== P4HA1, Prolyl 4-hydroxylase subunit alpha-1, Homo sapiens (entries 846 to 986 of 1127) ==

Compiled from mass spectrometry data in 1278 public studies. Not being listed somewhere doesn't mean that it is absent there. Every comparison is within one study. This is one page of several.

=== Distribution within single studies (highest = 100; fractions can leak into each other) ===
- iPSC-derived endothelial cells 100, HUVEC 32, induced pluripotent stem cells 16
- fractions of trophectoderm stem cells: nanovesicles 100, whole 68, extracellular vesicles 40
- U2OS cells 100, RPE1 cells 90, HEK293T cells 44, HCT116 cells 34
- SNU-182 cells 100, Huh7 cells 70, SNU-387 cells 63, HuH-6 cells 52, down to Hep3B cells 15
- NCI-H2030 cells 100, NCI-H1975 cells 98, LPS141 cells 77, A431 cells 71, down to K562 cells 19
- cancer-associated fibroblasts culture medium 100, colorectal cancer cell lines culture medium 46, lung cancer cell lines culture medium 43, pancreatic cancer cell lines culture medium 40
- SW1990 cells 100, PANC-1 cells 66, AsPC-1 cells 65, HPAC cells 47, down to Panc 10.05 cells 13
- LNCaP cells 100, U2OS cells 68, GAMG cells 66, Jurkat cells 51, down to RKO cells 9
- SNU-182 cells 100, Huh7 cells 70, SNU-387 cells 63, Huh-6 cells 53, down to Hep3B cells 15
- astrocytes 100, GIN28 cells 66, GIN8 cells 28, GIN31 cells 27
- GIN28 cells membranes 100, astrocytes membranes 66, GIN31 cells membranes 42, GIN8 cells membranes 32
- pancreatic stellate cells 100, PANC-1 and stellate cell co-culture 30, PANC-1 cells 20
- pancreatic stellate cells 100, PANC-1 and stellate cell co-culture 61, PANC-1 cells 40
- IGROV1 cells 100, KURAMOCHI cells 97, A2780 cells 80, SK-OV-3 cells 68, down to NIH:OVCAR-3 cells 26
- fractions of neural stem cells: cytosol 100, whole 88, nucleus 46
- NOMO-1 cells 100, MOLM-16 cells 53, K562 cells 38
- BT-549 cells 100, MCF10A cells 36, MDA-MB-231 cells 35
- fractions of HEK293T cells: REEP5-positive ER membrane vesicles 100, microsomes 19, whole 8
- fractions of HEK293T cells: SEC61b-positive ER membrane vesicles 100, microsomes 19, whole 8
- fractions of MDA-MB-231 cells: motile vesicles 100, large extracellular vesicles 62, blebbisomes 44, small extracellular vesicles 11

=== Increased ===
- human 1BR3-hTERT immortalized fibroblasts; 6 Gy irradiation (48 h) vs untreated, in PBRM1 knockout cells: 2.1× (n=2)
- human A549 lung epithelial cells carrying an ISG15-promoter Renilla reporter (AIR cells); IFN-beta deltaS13 10x vs mock: 1.6× (n=3)
- conditioned medium of human adipocytes differentiated in culture from adipose-derived stem cells; HSL siRNA knockdown vs control GFP siRNA: 2× (n=8)
- primary B cells isolated from human peripheral blood and cultured; EBV infection (2 days) vs uninfected: 2.2× (n=3)
- primary B cells isolated from human peripheral blood and cultured; EBV infection (4 days) vs uninfected: 4.2× (n=3)
- primary B cells isolated from human peripheral blood and cultured; EBV infection (7 days) vs uninfected: 5.4× (n=3)
- primary B cells isolated from human peripheral blood and cultured; EBV infection (14 days) vs uninfected: 8.2× (n=3)
- primary B cells isolated from human peripheral blood and cultured; EBV infection (28 days) vs uninfected: 7.8× (n=3)
- surgically resected breast tissue from patients with triple-negative breast cancer; triple-negative breast tumor vs matched adjacent non-tumor tissue: 2.9× (n=9)
- human BT-549 breast cancer cells vs human MCF-10A breast epithelial cells; BT-549 triple-negative breast cancer cells vs non-tumorigenic MCF-10A cells: 2.9× (n=9)
- human C3A hepatocellular carcinoma cells; 3D culture vs 2D culture: 3.8× (n=3)
- human cerebral organoids derived from stem cells; day 43 vs day 0 of differentiation: 1.4× (n=4)
- formalin-fixed paraffin-embedded tissue from colorectal cancer patients; primary colorectal cancer tumour vs normal colon tissue: 3.5× (n=16)
- colon tissue from colorectal cancer patients; colorectal cancer tumor vs adjacent normal tissue: 2.2× (n=45)
- differentiated epithelial cells of human colon organoids grown in vitro vs stem cells of human colon organoids grown in vitro; differentiated cells vs stem cells: 2.9× (n=3)
- goblet cells of human colon organoids grown in vitro vs stem cells of human colon organoids grown in vitro; goblet cells vs stem cells: 1.6× (n=3)
- colorectal carcinoma tissue vs colorectal adenoma tissue; colorectal cancer vs adenoma: 1.9× (n=30)
- colorectal adenocarcinoma tissue of colorectal cancer patients vs colonic mucosa of colorectal cancer patients; colorectal adenocarcinoma vs matched benign colonic mucosa: 3.2× (n=15)
- cultured human cells; STM METTL3 inhibitor vs DMSO: 1.4× (n=4)
- conditioned medium of human DiFi colorectal cancer cells; 3D bioreactor vs 2D plate culture, exomeres: quantified only in Exomere 3D (n=3)
- conditioned medium of human DiFi colorectal cancer cells; 3D bioreactor vs 2D plate culture, supermeres: quantified only in Supermere 3D (n=3)
- embryoid bodies differentiated from human H9 embryonic stem cells vs human H9 embryonic stem cells; embryoid body differentiation vs undifferentiated stem cells: 2× (n=3)
- primary normal human epidermal keratinocytes (NHEK) expanded in culture; UVA irradiation (7 days) vs unirradiated: quantified only in UVA 7 d (n=3)
- human Hap1 cells; chloroquine vs untreated: 1.6× (n=2)
- human HCC827 lung adenocarcinoma cells; gefitinib-resistant HCC827/GR vs parental HCC827: 2.3× (n=3)
- human HCCLM3 hepatocellular carcinoma cells; TGFB1 (10 ng/mL, 48 h) vs untreated: 1.8× (n=3)
- human HCT116 colorectal cancer cells; BRG1 knockout after 8 months vs early time point: 1.3× (n=2)
- human HEK293T cells; chronic heat stress 39 °C for 4 days vs 37 °C, wild type: 2.1× (n=3)
- human HEK293T cells; chronic heat stress 39 °C for 1 day vs 37 °C, Hsp90α knockout: 3.3× (n=3)
- human HEK293T cells; chronic heat stress 39 °C for 4 days vs 37 °C, Hsp90α knockout: 2.3× (n=3)
- human HEK293T cells; chronic heat stress 39 °C for 1 day vs 37 °C, Hsp90β knockout: 2.7× (n=3)
- human HEK293T cells; chronic heat stress 39 °C for 4 days vs 37 °C, Hsp90β knockout: 2.3× (n=3)
- CD34-positive hematopoietic stem cells from mobilized peripheral blood of healthy donors, expanded in vitro; 14 days on 2D polystyrene vs day 0: 3.1× (n=4)
- CD34-positive hematopoietic stem cells from mobilized peripheral blood of healthy donors, expanded in vitro; 14 days on 3D PDMS scaffolds vs day 0: 3.3× (n=4)
- 3D spheroids of primary human hepatocytes; serum-free substitute vs fetal bovine serum at seeding, 1 week culture: 3× (n=4)
- 3D spheroids of primary human hepatocytes; serum-free substitute vs fetal bovine serum at seeding, 2 weeks culture: 2.6× (n=4)
- 3D spheroids of primary human hepatocytes; serum-free substitute vs fetal bovine serum at seeding, 3 weeks culture: 2.2× (n=4)
- human HepG2 cells; DFX (iron chelator) treatment vs untreated: 1.6× (n=3)
- human HFFF-TERT fibroblasts, cell-surface glycoprotein enrichment; vaccinia virus infection (18 h) vs mock: 2.8× (n=2)
- human HT-1080 fibrosarcoma cells; miR-940 overexpression vs control pre-miR transfection: 2.1× (n=4)
- human HT29 colorectal cancer cells; PHD2 and GSTP1 double knockout vs control: 4× (n=3)
- human hTERT RPE-1 retinal pigment epithelial cells; ionizing radiation-induced senescence vs proliferating cells: 2.9× (n=4)
- human HUVEC-CS endothelial cells cultured in SILAC medium; hypoxia (24 h) vs normoxia, both vehicle control: 3.4× (n=3)
- NP-40-insoluble fraction of human IMR90 lung fibroblasts; replicative senescent vs proliferative: 1.7× (n=4)
- NP-40-insoluble fraction of human IMR90 lung fibroblasts; replicative senescent vs proliferative, both ATP-supplemented: 1.7× (n=4)
- NP-40-soluble fraction of human IMR90 lung fibroblasts; replicative senescent vs proliferative: 1.5× (n=4)
- NP-40-soluble fraction of human IMR90 lung fibroblasts; replicative senescent vs proliferative, both ATP-supplemented: 1.5× (n=4)
- proliferative early-passage human IMR90 lung fibroblasts; Inflachromene (5 days) vs untreated: 1.8× (n=3)
- human IMR90 lung fibroblasts; replicative senescence vs proliferative: 1.5× (n=4)
- induced hepatocytes differentiated from human iPSCs in culture vs human induced pluripotent stem cells; induced hepatocytes vs iPSCs, both control: 13× (n=5)
- day-12 induced neurons derived from human H9 embryonic stem cells; FAM134A/B/C, TEX264 and CCPG1 quintuple knockout vs wild type: 1.5× (n=3)
- day-12 induced neurons derived from human H9 embryonic stem cells; CCPG1 loss added to FAM134A/B/C and TEX264 quadruple knockout (quintuple vs quadruple knockout): 1.3× (n=3)
- day-12 induced neurons derived from human H9 embryonic stem cells; ATG12 knockout vs wild type: 1.3× (n=3)
- human H9 embryonic stem cell-derived induced neurons at day 20 of differentiation; ATG12 knockout vs wild type: 1.4× (n=4)
- infrarenal abdominal aorta tissue from human adults; aneurysm tissue without thrombus vs control aorta: 2.9× (n=5)
- human iPSC-derived endothelial cells vs human induced pluripotent stem cells; iPSC-derived endothelial cells (day 21) vs undifferentiated iPSCs: 5.3× (n=3)
- human induced pluripotent stem cells differentiated into keratinocytes in culture; day 17 of differentiation vs day 0: 2.3× (n=5)
- human NGN3-inducible iPSC-derived neurons (NGN3m line) differentiated in culture; day 3 vs day 0 of doxycycline-induced NGN3 differentiation: 2.3× (n=3)
- human NGN3-inducible iPSC-derived neurons (NGN3m line) differentiated in culture; day 5 vs day 0 of doxycycline-induced NGN3 differentiation: 1.5× (n=3)
- human Ff-I01 iPSCs differentiated into hepatocyte-like cells in 2D culture; day 4 of differentiation vs day 0 iPSCs: 4.1× (n=2)
- human Ff-I01 iPSCs differentiated into hepatocyte-like cells in 2D culture; day 7 of differentiation vs day 0 iPSCs: 2.3× (n=3)
- human Ff-I01 iPSCs differentiated into hepatocyte-like cells in 2D culture; day 9 of differentiation vs day 0 iPSCs: 2.5× (n=3)
- human Ff-I01 iPSCs differentiated into hepatocyte-like cells in 2D culture; day 11 of differentiation vs day 0 iPSCs: 5.2× (n=3); this study has 3 more such comparisons
- human JeKo-1 mantle cell lymphoma cells with CRISPR activation; CTL019 CAR-T cells (3 days) vs no CAR-T cells, non-targeting control: 3.9× (n=3)
- human K562 cells with SNORD127 gene inactivated; PMA vs untreated, in SNORD127-inactivated cells: 1.7× (n=3)
- human K562 cells with SNORD98 gene inactivated; PMA vs untreated, in SNORD98-inactivated cells: 1.8× (n=4)
- human K562 cells with SNORD91A gene inactivated; PMA vs untreated, in SNORD91A-inactivated cells: 1.7× (n=4)
- human K562 leukemia cells; CDS2 knockout vs control sgRNA: 1.6× (n=4)
- lysosomes isolated by Lyso-IP from human K562 CRISPRi cells (total lysosomal extract); ATP6V1E1 knockdown vs non-targeting control: 1.9× (n=3)
- human K562 cells stably transduced with a lentiviral vector; LIN28A overexpression vs empty vector: 1.5× (n=3)
- iPSC-derived kidney organoids at day 20 of differentiation; hypoxia (1% O2, 48 h) vs normoxia at day 20: 2.1× (n=4)
- immortalized human KM155C25 skeletal muscle satellite cells; differentiation day 3 (72 h) vs proliferating myoblasts (day -1): 1.4× (n=3)
- immortalized human KM155C25 skeletal muscle satellite cells; differentiation day 4 (96 h) vs proliferating myoblasts (day -1): 1.8× (n=3)
- liver tissue from patients with hepatocellular carcinoma; hepatocellular carcinoma tumor vs adjacent non-tumor tissue: 1.5× (n=124)
- immune cell-depleted cell pellets (tumor, hepatocyte and stromal cells) from liver tissue of patients with hepatocellular carcinoma; hepatocellular carcinoma tumor vs adjacent non-tumorous liver: 2.8× (n=29)
- liver tissue of adults; autoimmune hepatitis vs metabolic dysfunction-associated steatotic liver disease: 1.6× (n=15)
- human LNCaP prostate cancer cells vs human RWPE-1 benign prostate epithelial cells; LNCaP prostate cancer cells vs benign RWPE-1 cells, both in MEM: 3.3× (n=3)
- human LNCaP cells grown in charcoal-stripped serum medium; 10 nM R1881 vs ethanol vehicle: 1.7× (n=3)
- lung tissue of non-small cell lung cancer patients; lung tumor vs normal tumor-adjacent tissue: 2.5× (n=25)
- monocyte-derived myeloid cells from healthy human blood donors vs monocytes from healthy human blood donors; M1 macrophages vs monocytes: 2.7× (n=3)
- monocyte-derived myeloid cells from healthy human blood donors vs monocytes from healthy human blood donors; M2 macrophages vs monocytes: 3.4× (n=3)
- human MCF10A cells; TGF-β1 (10 days) vs untreated: 1.7× (n=2)
- mitochondria isolated from human MCF-7 cells; hypoxia (1% O2) vs normoxia: 2.5×
- human MDA-MB-231 breast cancer cells; CD44 siRNA knockdown vs control: 1.3× (n=3)
- human MDA-MB-231 breast cancer cells; palbociclib (7 days) vs DMSO, in serum-containing medium: 2.3× (n=2)
- human MDA-MB-231 breast cancer cells; palbociclib (7 days) vs DMSO, serum-free medium for the last 24 h: 2.1× (n=3)
- serum-free culture medium of human MDA-MB-231 breast cancer cells; palbociclib (7 days) vs DMSO: 1.7× (n=3)
- human MDA-MB-231 breast cancer cells; hypoxia (1% O2) vs normoxia (20% O2), both PBS-treated: 12× (n=2)
- human MDA-MB-231 breast cancer cells; Melbourne Medium vs conventional DMEM, both in 2D culture: 3.7× (n=4)
- human MM1.S multiple myeloma cells; dexamethasone vs solvent control: 2.8× (n=4)
- human MM1.S multiple myeloma cells; dexamethasone plus spironolactone 10 µM vs solvent control: 2.8× (n=4)
- human monocyte-derived macrophages; metformin vs no metformin, both with IFN-gamma: 1.9× (n=8)
- conditioned medium of immortalized Duchenne muscular dystrophy human myotubes; TGFb1 (20 ng/ml, 5 h) vs untreated, both with control siRNA: 2.4× (n=3)
- human NCI-H1944 lung adenocarcinoma cells; IFN-γ (24 h) vs no IFN-γ, both with PTP4A1 siRNA: 1.3× (n=3)
- neural progenitor cells differentiated from human induced pluripotent stem cells vs human induced pluripotent stem cells; neural progenitor cells vs pluripotent stem cells: 6.8× (n=6)
- 3D neural stem cell spheroids derived from human SBAD2 iPSCs by neural induction vs human SBAD2 induced pluripotent stem cells; day 21 neural stem cells vs day 0 iPSCs: 1.8× (n=5)
- formalin-fixed paraffin-embedded pancreas tissue from people; pancreatic ductal adenocarcinoma vs normal: 2.8× (n=9)
- human pancreatic ductal adenocarcinoma cells; JWJ-01-306 (5 days) vs DMSO: 1.9× (n=3)
- pancreatic cells differentiated in vitro from human embryonic stem cell line HUES8; day 59 duct-like organoids vs day 13 pancreatic progenitors: 1.6× (n=3)
- conditioned medium of human pancreatic stellate cells; crenolanib vs PDGFB: 1.6× (n=3)
- human PaTu-8902 pancreatic cancer cells; 500 nM brequinar (7 days) vs DMSO: 1.5× (n=3)
- human PaTu-8902 pancreatic cancer cells; 5 uM brequinar (7 days) vs DMSO: 1.6× (n=3)
- human PC3 prostate cancer cells vs human RWPE-1 benign prostate epithelial cells; PC3 prostate cancer cells vs benign RWPE-1 cells, both in MEM: 12× (n=3)
- human RPE1 cells arrested in G1 with palbociclib; palbociclib 6 days vs 2 days: 1.9× (n=3)
- human RPE1 cells arrested in G1 with palbociclib; palbociclib alone (enlarged) vs palbociclib plus Torin1 for 6 days: 1.5× (n=3)
- human SH-SY5Y neuroblastoma cells; retinoic acid in 10% FBS for 6 days vs undifferentiated: 2.1× (n=3)
- human SH-SY5Y neuroblastoma cells; retinoic acid then retinoic acid plus TPA in 10% FBS for 6 days vs undifferentiated: 1.9× (n=3)
- human SK-HEP-1 hepatocellular carcinoma cells; 3D culture vs 2D culture: 2.9× (n=4)
- human pluripotent stem cells differentiating into cerebral organoids; 4 days vs 0 min of differentiation: 1.5× (n=4)
- human pluripotent stem cells differentiating into cerebral organoids; 8 days vs 0 min of differentiation: 1.9× (n=4)
- patient-derived SU-DIPGXIII diffuse midline glioma cells; FB23-2 (8 µM, 24 h) vs DMSO: 5.8× (n=3)
- human SW1222 colorectal cancer cells; hypoxia vs normoxia, both at pH 7.4: 4.1× (n=3)
- human SW1222 colorectal cancer cells; hypoxia vs normoxia, both at pH 6.4: 3.2× (n=3)
- in vitro stimulated primary human T cells; chronic vs acute stimulation at day 6: 1.7× (n=3)
- in vitro stimulated primary human T cells; chronic vs acute stimulation at day 8: 6× (n=3)
- formalin-fixed paraffin-embedded testis biopsies from men with azoospermia; Sertoli cell only syndrome vs obstructive azoospermia with normal spermatogenesis: 3.1× (n=9)
- human naive pluripotent stem cells differentiated in 2D culture toward trophectoderm; 2% DMSO vs N2B27 medium without DMSO: 1.8×
- human U-2 OS osteosarcoma cells; CPSF6 knockdown vs non-silencing control, both at 37 °C: 2.5× (n=4)
- human U-2 OS osteosarcoma cells; CPSF6 knockdown vs non-silencing control, both at 32 °C: 2× (n=4)
- human U-2 OS osteosarcoma cells; CPSF6 knockdown vs non-silencing control, both at 39 °C: 2.5× (n=4)
- urothelial bladder cancer tissue from patients; stage T2-T3 grade 3 vs stage Ta grade 1 tumours: 2.9× (n=6)